Title: ULI1 Unfolded protein response-inducible protein 1 in Saccharomyces cerevisiae

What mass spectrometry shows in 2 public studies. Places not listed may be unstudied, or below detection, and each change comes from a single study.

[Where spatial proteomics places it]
* endoplasmic reticulum  yeast cells

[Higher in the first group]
* wild-type Saccharomyces cerevisiae cells grown in SCD medium | tunicamycin (4 h) vs untreated | quantified only in WT tunicamycin 4 h (n=4)
* wild-type Saccharomyces cerevisiae cells grown in SCD medium | tunicamycin (4 h) vs untreated, in rpn4 deletion cells | quantified only in rpn4 tunicamycin 4 h (n=4)
* whole-cell homogenate of Saccharomyces cerevisiae (strain SSY122) cells grown in SCD medium | 8 mM DTT (2 h) vs untreated | quantified only in DTT (n=3)
* whole-cell homogenate of Saccharomyces cerevisiae (strain SSY122) cells grown in SCD medium | 2 ug/ml tunicamycin (3 h) vs untreated | quantified only in tunicamycin (n=3)